Title: Homo sapiens PDE12, 2',5'-phosphodiesterase 12 (entries 1 to 259 of 777)

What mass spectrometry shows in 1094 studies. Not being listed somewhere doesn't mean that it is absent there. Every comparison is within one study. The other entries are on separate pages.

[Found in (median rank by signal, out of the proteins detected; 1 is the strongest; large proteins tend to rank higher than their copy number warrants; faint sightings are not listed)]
* LGG275 astrocytoma cells | rank 570 of 5300 (1 study)
* MDA-MB-231-LM2 cells | rank 610 of 5600 (1 study)
* SW1463 cells | rank 820 of 8600 (1 study)
* blood | rank 540 of 3400 (1 study)
* 1321N1 cells | rank 970 of 11000 (1 study)
* prostate tumor orthograft (Homo sapiens with Mus musculus) | rank 570 of 3000 (1 study)
* SNU-C5 cells (Homo sapiens with Escherichia coli) | rank 1000 of 9100 (1 study)
* LS180 cells | rank 1200 of 11000 (1 study)
* SNU-C5 cells | rank 1000 of 8000 (1 study)
* A375R cells | rank 880 of 5600 (1 study)
* lymphoma cell lines | rank 1200 of 9100 (1 study)
* Flp-In T-REx 293 cells | rank 1100 of 8300 (1 study)
* LS1034 cells | rank 1100 of 7900 (1 study)
* kidney tubules | rank 930 of 5000 (1 study)
* HCCLM3 cells | rank 1000 of 5800 (1 study)
* T-ALL cells | rank 1200 of 7500 (1 study)
* HMy2.C1R cells | rank 1200 of 7700 (1 study)
* PSN1 cells | rank 1300 of 8900 (1 study)
* SW480 and SW620 cells | rank 860 of 3700 (1 study)
* epithelial cells | rank 770 of 2900 (1 study)
* MFM223 and MDA-MB-231 cells | rank 1200 of 6900 (1 study)
* RKO cells | rank 1100 of 5200 (9 studies, middle half 1000 to 1500)
* SK-MEL-2 cells | rank 1200 of 6600 (1 study)
* prostate cancer cells | rank 1300 of 7100 (3 studies, 1200 to 4600)
* MNT-1 cells | rank 1200 of 5800 (2 studies, 880 to 1400)
* H1299 cells | rank 1300 of 7300 (3 studies, 1200 to 1400)
* SK-MEL-147 cells | rank 1400 of 8000 (1 study)
* LNCaP cells | rank 1100 of 5000 (8 studies, middle half 1000 to 1200)
* QBI-293 cells | rank 1400 of 7000 (1 study)
* HL-60 cells | rank 1200 of 5400 (5 studies, 730 to 1300)
* K029A cells | rank 1300 of 6600 (1 study)
* memory T cells | rank 1200 of 5500 (1 study)
* HEK293 Flp-In cells | rank 1500 of 8400 (1 study)
* CHP-212 cells | rank 730 of 1900 (1 study)
* CD8+ CAR-T cells | rank 1300 of 6400 (1 study)
* Huh1 cells | rank 1300 of 5900 (2 studies)
* HEK293T cells (Homo sapiens with Human immunodeficiency virus 1) | rank 480 of 800 (1 study)
* naive T cells | rank 1200 of 5400 (1 study)
* A375 cells | rank 1300 of 6000 (13 studies, middle half 1200 to 1500)
* SW480 cells | rank 1400 of 6700 (8 studies, middle half 1300 to 1600)
* RS4;11 cells | rank 1300 of 5800 (1 study)
* VCaP cells | rank 1400 of 6300 (2 studies, 1300 to 1400)
* U-87 MG cells | rank 1500 of 7900 (2 studies, 1400 to 1600)
* B-ALL cells | rank 740 of 1800 (1 study)
* 22Rv1 cells | rank 1200 of 5100 (8 studies, middle half 860 to 1800)
* NCI-H660 cells | rank 1700 of 9500 (1 study)
* NCH82 cells | rank 890 of 2600 (1 study)
* retinal pigment epithelium | rank 1500 of 7100 (1 study)
* aortic smooth muscle cells | rank 1300 of 5300 (1 study)
* colon organoids | rank 1300 of 5400 (2 studies, 940 to 1600)
* AsPC-1 cells | rank 1300 of 5300 (2 studies, 1100 to 1400)
* cholangiocytes | rank 1500 of 7500 (1 study)
* pancreatic cancer cells | rank 1400 of 6300 (3 studies, 1200 to 2500)
* OVCAR-3 cells | rank 1600 of 8700 (2 studies, 1500 to 1800)
* WM239A cells | rank 1500 of 7200 (1 study)
* WaGa cells (Homo sapiens with Merkel cell polyomavirus) | rank 1200 of 4200 (1 study)
* PL-21 cells | rank 1400 of 5700 (1 study)
* NCI-H1975 cells | rank 1400 of 5500 (2 studies, 1300 to 1400)
* PLB-985 cells | rank 1400 of 5900 (1 study)
* colon cancer cells | rank 1400 of 6100 (1 study)
* GP2d cells | rank 1400 of 6200 (1 study)
* HEK293T cells | rank 1300 of 5200 (47 studies, middle half 1100 to 1600)
* LUHMES cells | rank 1300 of 4700 (2 studies, 1100 to 1400)
* HPAC cells | rank 1200 of 4300 (2 studies)
* MDA-MB-435 cells | rank 840 of 2000 (1 study)
* KM12SM cells | rank 1500 of 6700 (1 study)
* TEX cells | rank 1500 of 6800 (1 study)
* OCI-AML5 cells | rank 1400 of 5900 (1 study)
* pancreatic β-like cell spheroids | rank 910 of 2400 (1 study)
* temporal artery | rank 1200 of 4200 (1 study)
* ML-2 cells | rank 1400 of 5800 (1 study)
* SIG-M5 cells | rank 1400 of 5800 (1 study)
* SEM cells | rank 1700 of 8100 (1 study)
* MEL202 R625G-DEG cells | rank 1700 of 7900 (1 study)
* CCRF-CEM cells | rank 1100 of 3600 (1 study)
* OMM2.5 cells | rank 1100 of 3400 (1 study)
* occipital artery | rank 1200 of 4200 (1 study)
* 92-1 cells | rank 1000 of 2900 (1 study)
* trophoblast stem cells | rank 1400 of 5200 (2 studies)
* CD4+ T cells | rank 1700 of 7700 (2 studies, 1500 to 1900)
* bladder cancer cell lines | rank 1300 of 4900 (1 study)
* BT12 cells | rank 930 of 2400 (1 study)
* NB1 cells | rank 1800 of 8300 (2 studies, 1500 to 2000)
* perirhinal cortex | rank 1400 of 4900 (1 study)
* kidney tubulointerstitium | rank 1600 of 6800 (1 study)
* PC-3 cells | rank 1500 of 5800 (10 studies, middle half 1400 to 1600)
* LX-2 cells | rank 1700 of 7300 (2 studies, 1600 to 1800)
* HCT116 cells | rank 1400 of 5300 (33 studies, middle half 1200 to 1600)
* HEK293 cells | rank 1500 of 6000 (47 studies, middle half 1300 to 1900)
* KM12C cells | rank 1600 of 6800 (1 study)
* SKM-1 cells | rank 1500 of 6000 (1 study)
* RD cells | rank 1700 of 7700 (2 studies, 1600 to 1900)
* RC-K8 cells | rank 1700 of 7800 (1 study)
* A2780 cells | rank 1700 of 7300 (3 studies, 1700 to 1800)
* pancreatic stellate cells | rank 1300 of 4200 (1 study)
* HT-1080 cells | rank 1400 of 5000 (5 studies, 1200 to 1500)
* HBLAK cells | rank 980 of 2400 (1 study)
* SCC13 cells | rank 1300 of 4400 (1 study)
* HAP1 cells | rank 1700 of 7000 (12 studies, middle half 1400 to 1800)
* Jurkat cells | rank 1500 of 5900 (18 studies, middle half 1100 to 1800)
* articular chondrocytes | rank 1700 of 7200 (1 study)
* NCI-H929 cells | rank 1900 of 8500 (1 study)
* PEER cells | rank 1200 of 3400 (1 study)
* sensorimotor cortex | rank 1200 of 3200 (1 study)
* red blood cells | rank 620 of 930 (1 study)
* ME-1 cells | rank 1500 of 5800 (1 study)
* middle temporal gyrus | rank 1200 of 3200 (1 study)
* placenta barrier model | rank 1700 of 7000 (1 study)
* lung adenocarcinoma cells | rank 1700 of 7100 (2 studies, 900 to 2600)
* Mono-Mac-6 cells | rank 1600 of 6000 (1 study)
* EGI-1 cells | rank 1600 of 5800 (1 study)
* MO3.13 cells | rank 1000 of 2400 (2 studies, 810 to 1200)
* P12-ICHIKAWA cells | rank 1200 of 3300 (1 study)
* brain | rank 1400 of 4900 (4 studies, 1000 to 2200)
* T24 cells | rank 1600 of 5700 (3 studies, 910 to 1700)
* 293T cells | rank 1500 of 5400 (2 studies, 1100 to 2000)
* MOLT-4 cells | rank 1600 of 5600 (2 studies, 1200 to 2000)
* intervertebral disc | rank 780 of 1400 (1 study)
* Flp-In 293 cells | rank 1800 of 7700 (1 study)
* tumor | rank 1700 of 6200 (1 study)
* GSC456 glioblastoma stem cells | rank 1800 of 7000 (1 study)
* JJN-3 cells | rank 2000 of 8400 (1 study)
* PC-3 and PC-3M cells | rank 1100 of 2600 (1 study)
* SW620 cells | rank 1700 of 6500 (5 studies, 1300 to 2000)
* urothelial cells (Homo sapiens with BK polyomavirus) | rank 1800 of 7500 (1 study)
* intervertebral disc (Homo sapiens with Mycobacterium tuberculosis) | rank 800 of 1400 (1 study)
* AGS cells | rank 1600 of 5300 (3 studies, 1500 to 1800)
* MOLT-16 cells | rank 1200 of 3400 (1 study)
* AML blasts | rank 1600 of 5800 (2 studies, 1000 to 2200)
* SCaBER cells | rank 1600 of 5400 (1 study)
* MOLM-13 cells | rank 1500 of 4800 (4 studies, 1300 to 2100)
* urothelial cells | rank 1900 of 7500 (1 study)
* OECM-1 cells | rank 1800 of 6700 (1 study)
* CD4+CCR6+ T cells | rank 1500 of 5000 (1 study)
* WM-266-4 cells | rank 1100 of 2500 (1 study)
* EOL-1 cells | rank 1700 of 5900 (1 study)
* KG-1 cells | rank 1700 of 6000 (1 study)
* T-REx-293 cells | rank 1800 of 7100 (2 studies, 1600 to 2000)
* LOUCY cells | rank 1300 of 3600 (1 study)
* RPMI-8226 cells | rank 1700 of 6200 (2 studies)
* SH-SY5Y cells | rank 1900 of 7500 (12 studies, middle half 1500 to 2500)
* fibroblasts (Homo sapiens with Human betaherpesvirus 5) | rank 1800 of 6900 (1 study)
* glioma stem cells | rank 1800 of 7000 (3 studies, 1200 to 2900)
* neural stem cells | rank 2000 of 8400 (2 studies, 1700 to 2300)
* Patu-T cells | rank 1100 of 2800 (1 study)
* LN-229 cells | rank 1200 of 2900 (1 study)
* BLM cells | rank 1900 of 7700 (1 study)
* UPMD2 cells | rank 1200 of 3200 (1 study)
* MM6 cells | rank 1700 of 5900 (1 study)
* CD3+ T cells | rank 1200 of 3100 (1 study)
* dental pulp stem cells | rank 1400 of 4400 (1 study)
* ALL-SIL cells | rank 1300 of 3300 (1 study)
* patient-derived tumoroids | rank 1800 of 6600 (1 study)
* LS174T cells | rank 1500 of 4700 (2 studies, 1300 to 1700)
* conventional CD4+ T cells | rank 1200 of 3000 (1 study)
* MCF10A cells | rank 1800 of 6300 (7 studies, 930 to 2400)
* monocyte-derived macrophages | rank 1700 of 5700 (7 studies, 1100 to 3200)
* SD-1 cells | rank 1700 of 5700 (1 study)
* glioblastoma stem cells | rank 1200 of 2900 (2 studies, 980 to 1400)
* KYSE-270 cells | rank 2000 of 8300 (1 study)
* BE(2)-C cells | rank 1900 of 7400 (1 study)
* microglia | rank 1900 of 7200 (1 study)
* SW48 cells | rank 1300 of 3400 (1 study)
* IMR-32 cells | rank 1300 of 3200 (1 study)
* OV231 cells | rank 1900 of 7200 (1 study)
* THP-1 cells | rank 1600 of 5000 (16 studies, middle half 1400 to 1800)
* U937 cells | rank 1600 of 5400 (6 studies, 1100 to 1900)
* peripheral blood mononuclear cells | rank 1700 of 5900 (5 studies, 1200 to 2600)
* MDA-MB-231 cells | rank 1500 of 4600 (34 studies, middle half 1300 to 1800)
* B cells | rank 1600 of 4900 (2 studies, 1100 to 2100)
* tumor pericytes | rank 1700 of 5600 (1 study)
* gingival fibroblasts (Homo sapiens with Human alphaherpesvirus 1) | rank 1600 of 5200 (1 study)
* OVSAHO cells | rank 1600 of 5000 (1 study)
* SU.86.86 cells | rank 2000 of 7900 (1 study)
* ovarian clear cell carcinoma cells | rank 1800 of 6100 (1 study)
* differentiated neurons | rank 1300 of 3200 (1 study)
* U1 cells (Homo sapiens with Human immunodeficiency virus 1) | rank 1800 of 6400 (1 study)
* Caco-2 cells (Homo sapiens with Severe acute respiratory syndrome coronavirus 2) | rank 1600 of 5100 (4 studies, 1200 to 2500)
* medulloblastoma tumor | rank 2100 of 8300 (1 study)
* DLD-1 cells | rank 1500 of 4200 (8 studies, middle half 1200 to 1700)
* 293T cells (Homo sapiens with Severe acute respiratory syndrome coronavirus 2) | rank 2000 of 7600 (1 study)
* Huh7 xenograft tumor (Homo sapiens with Mus musculus) | rank 1500 of 4400 (1 study)
* SK-BR-3 cells | rank 1700 of 5600 (3 studies, 1100 to 3100)
* trophectoderm-like cells | rank 2100 of 8600 (1 study)
* NB4 cells | rank 1600 of 4900 (2 studies, 1300 to 1800)
* diffuse intrinsic pontine glioma cells | rank 1200 of 2600 (1 study)
* MD55A3 cells | rank 2000 of 7700 (1 study)
* MelJuSo cells | rank 1600 of 5000 (2 studies, 1400 to 1800)
* VL-17A cells | rank 1800 of 6100 (1 study)
* T2 cells | rank 1600 of 4700 (1 study)
* KARPAS-45 cells | rank 1300 of 3400 (1 study)
* jejunal enteroids | rank 1900 of 6700 (1 study)
* cancer cell lines | rank 1900 of 6900 (2 studies, 1700 to 2100)
* skin tumor | rank 1800 of 6500 (1 study)
* renal proximal tubular epithelial cells (Homo sapiens with BK polyomavirus) | rank 2000 of 7500 (1 study)
* 143B cells | rank 1500 of 4500 (1 study)
* IGROV1 cells | rank 1600 of 5200 (1 study)
* CD34+ hematopoietic stem/progenitor cells | rank 1900 of 7000 (1 study)
* CHLA-266 cells | rank 1200 of 2700 (1 study)
* entorhinal cortex | rank 1600 of 4800 (1 study)
* HSB-2 cells | rank 1300 of 3300 (1 study)
* OV81.2 cells | rank 1900 of 7200 (1 study)
* NCI-H23 cells | rank 1800 of 6100 (2 studies, 1600 to 2000)
* retina | rank 1500 of 4100 (2 studies, 1300 to 1700)
* Ramos cells | rank 1500 of 4500 (5 studies, 1300 to 3600)
* colon goblet cells | rank 1900 of 6800 (1 study)
* medulloblastoma | rank 2000 of 7700 (2 studies)
* HUVEC-CS cells | rank 1800 of 5900 (1 study)
* MV4-11 cells | rank 1800 of 6300 (6 studies, 1100 to 2700)
* renal proximal tubular epithelial cells | rank 2000 of 7500 (1 study)
* C-28/I2 cells | rank 1400 of 3800 (1 study)
* myocardium | rank 1800 of 6000 (1 study)
* mammary epithelial and breast cancer cell lines | rank 1500 of 4300 (1 study)
* KM12 cells | rank 1700 of 5500 (2 studies, 1600 to 1800)
* mesangial cells | rank 1900 of 6800 (1 study)
* iPSC-derived cortical neurons | rank 1700 of 5500 (2 studies, 1600 to 1800)
* iPSC-derived neurons | rank 1900 of 6800 (6 studies, 1200 to 2600)
* TT cells | rank 2100 of 8100 (1 study)
* organotypic epidermis | rank 1900 of 6700 (1 study)
* heart left ventricle | rank 1900 of 6800 (2 studies, 1800 to 2000)
* imBMEP-A cells | rank 1400 of 3500 (1 study)
* BT-474 cells | rank 1800 of 5800 (4 studies, 1400 to 2600)
* glioblastoma cells | rank 1700 of 5000 (6 studies, 1100 to 2300)
* skin organoid epidermis | rank 2000 of 7100 (1 study)
* cerebral organoids | rank 2000 of 6800 (3 studies, 1800 to 3100)
* HepG2 cells | rank 1800 of 5800 (21 studies, middle half 1700 to 2100)
* cultured cancer cells | rank 2200 of 8300 (1 study)
* HFFF-TERT fibroblasts (Homo sapiens with Vaccinia virus) | rank 2000 of 6900 (2 studies, 1700 to 2300)
* CA1 region of hippocampus | rank 1700 of 5300 (1 study)
* Kasumi-1 cells | rank 1600 of 4500 (3 studies, 1400 to 2000)
* BJ-5ta cells | rank 1900 of 6400 (1 study)
* endothelial cells | rank 1600 of 4300 (1 study)
* ES-2 cells | rank 1700 of 4800 (1 study)
* HFFF-TERT fibroblasts | rank 2000 of 6900 (2 studies, 1700 to 2300)
* induced pluripotent stem cells | rank 2100 of 7500 (16 studies, middle half 1800 to 2600)
* BT40 cells | rank 1600 of 4600 (1 study)
* chronic lymphocytic leukemia cells | rank 1500 of 3800 (3 studies, 1400 to 1700)
* NCI-H292 cells | rank 1900 of 6000 (1 study)
* U251 cells | rank 1800 of 5400 (3 studies, 1100 to 1800)
* jejunal enterocytes | rank 1900 of 6200 (1 study)
* primary hepatocytes | rank 1700 of 4900 (3 studies, 630 to 1800)
* HepAD38 cells | rank 1600 of 4400 (1 study)
* SUM159PT cells | rank 1800 of 5600 (5 studies, 1300 to 3000)
* bone marrow plasma cells | rank 1700 of 4900 (2 studies, 1300 to 2100)
* induced neurons | rank 1900 of 5900 (5 studies, 1700 to 3100)
* prefrontal cortex | rank 2300 of 8500 (1 study)
* MRC-5 cells (Homo sapiens with Simian adenovirus Y25 with Severe acute respiratory syndrome coronavirus 2) | rank 1900 of 5900 (1 study)
* SK-MEL-28 cells | rank 2100 of 7000 (2 studies, 2000 to 2100)
* hTERT RPE-1 cells | rank 2100 of 7100 (3 studies, 1100 to 2100)
* A549 cells (Homo sapiens with Simian adenovirus Y25 with Severe acute respiratory syndrome coronavirus 2) | rank 2000 of 6400 (1 study)
* cultured adipocytes | rank 1900 of 6000 (1 study)
* HEK293A cells | rank 1600 of 4400 (1 study)
* intestinal organoid monolayers (Homo sapiens with microbial community) | rank 2000 of 6300 (1 study)
* OVCAR-8 cells | rank 2000 of 6300 (2 studies, 1200 to 2800)
* HaCaT cells | rank 2300 of 8400 (3 studies, 2300 to 2600)
* MM.1S cells | rank 1900 of 5600 (8 studies, middle half 1700 to 1900)
* MRC-5 cells | rank 1900 of 5900 (1 study)
* intestine | rank 1300 of 2600 (1 study)
* TIG-3 cells | rank 2000 of 6700 (1 study)